Title: Ubinuclein-2 (Ubn2) interactome in mouse embryonic stem cells by streptavidin pull-down

Ubn2 is a subunit of the HIRA complex, the chaperone that deposits histone H3.3 into transcribed chromatin. In mouse embryonic stem cells co-expressing the biotin ligase BirA, Ubn2 was fused to a C-terminal AVI tag and expressed from a doxycycline-inducible plasmid, so that BirA biotinylated the bait in vivo. Streptavidin captures from nuclear lysates were compared with captures from cells without a tagged bait.

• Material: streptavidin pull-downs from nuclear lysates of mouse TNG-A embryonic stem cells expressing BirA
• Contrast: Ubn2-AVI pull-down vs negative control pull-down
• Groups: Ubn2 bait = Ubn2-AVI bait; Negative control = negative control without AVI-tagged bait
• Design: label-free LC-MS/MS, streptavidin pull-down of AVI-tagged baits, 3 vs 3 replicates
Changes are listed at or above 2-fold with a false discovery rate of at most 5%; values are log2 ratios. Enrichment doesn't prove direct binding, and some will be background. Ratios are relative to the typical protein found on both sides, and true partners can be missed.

Of 51 proteins compared, 14 were enriched.

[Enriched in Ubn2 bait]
Cabin1 (Calcineurin-binding protein cabin-1) [G3X8Q1]: +4.9, 3/3 agree; H1-1 (Histone H1.1) [P43275]: +3.0, 3/3 agree; H1-2 (Histone H1.2) [P15864]: +2.9, 3/3 agree; Hspa8 (Heat shock cognate 71 kDa protein) [P63017]: +2.6, 3/3 agree; Ncl (Nucleolin) [P09405]: +2.5, 3/3 agree; Hist1h2bp/H2bc12/H2bc4/… (Histone H2B type 1-P) [Q8CGP2]: +1.6, 3/3 agree; H1-4 (Histone H1.4) [P43274]: +1.5, 3/3 agree; H3-3a/H3-5/H3c2/… (Histone H3.3) [P84244]: +1.3, 3/3 agree; H4c1 (Histone H4) [P62806]: +1.3, 3/3 agree.

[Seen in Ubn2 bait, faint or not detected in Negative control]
Ubn2 (Ubinuclein-2) [Q80WC1]: 3/3 replicates; Hira (Protein HIRA) [Q61666]: 3/3 replicates; Ubn1 (Ubinuclein-1) [Q4G0F8]: 3/3 replicates; Asf1a (Histone chaperone ASF1A) [Q9CQE6]: 3/3 replicates; Rbbp4 (Histone-binding protein RBBP4) [Q60972]: 3/3 replicates.

Every other HIRA complex subunit, Hira, Cabin1, Ubn1 and Asf1a, is recovered with Ubn2, together with the histone chaperone Rbbp4 and histones including H3.3. Linker histones and nucleolin also rise, but these abundant nuclear proteins are frequent background in pull-downs from nuclear extracts.